## SNF6 Transcription regulatory protein SNF6, Saccharomyces cerevisiae

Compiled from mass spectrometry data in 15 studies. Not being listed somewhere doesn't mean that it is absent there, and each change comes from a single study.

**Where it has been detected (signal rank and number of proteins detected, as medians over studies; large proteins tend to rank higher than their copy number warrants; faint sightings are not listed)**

* cultured cells; rank 2300 of 3900 (11 studies, middle half 1800 to 2600)

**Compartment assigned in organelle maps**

* nucleus; yeast cells

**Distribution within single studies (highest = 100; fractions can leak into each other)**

* fractions of cultured cells: 100 kDa filter retentate 100, 30 kDa filter retentate 78, 50 kDa filter retentate 32

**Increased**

* 10 h vs 0 h in sporulation medium, in diploid SK1 budding yeast cells: 1.8× (n=3)

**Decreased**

* tunicamycin (4 h) vs untreated, in wild-type Saccharomyces cerevisiae cells grown in SCD medium: 1.7× (n=4)
* ndt80 deletion vs wild type, both at 10 h in sporulation medium, in diploid SK1 budding yeast cells: 2.6× (n=3)